# Bacillus subtilis amhX (Amidohydrolase AmhX)

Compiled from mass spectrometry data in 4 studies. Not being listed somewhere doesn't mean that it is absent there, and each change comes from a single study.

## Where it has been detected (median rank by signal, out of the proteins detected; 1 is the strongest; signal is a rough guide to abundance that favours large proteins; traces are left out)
- pellicle biofilm [#300 of 2500 (1 study)]
- cultured cells [#950 of 1700 (3 studies, 480 to 1400)]

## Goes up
- Bacillus subtilis 168 cells grown in LB | transition phase vs late exponential phase, wild type | 3.5-fold (n=4)

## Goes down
- Bacillus subtilis cultures grown in LB medium at 37 °C | 60 min at 54 °C vs before heat shock, wild type | 2.5-fold (n=3)